Title: Small ribosomal subunit protein bS16c (rps16), Phaeodactylum tricornutum

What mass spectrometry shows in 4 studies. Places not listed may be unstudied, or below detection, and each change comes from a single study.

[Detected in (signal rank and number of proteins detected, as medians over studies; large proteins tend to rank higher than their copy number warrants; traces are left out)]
- cultured cells | no. 500 of 3100 (4 studies, 210 to 1100)
- cultured cells (Phaeodactylum tricornutum with Rhodophyticola sp.) | no. 1200 of 4600 (1 study)
- cultured cells (Phaeodactylum tricornutum with Marinobacter sp.) | no. 1200 of 4300 (1 study)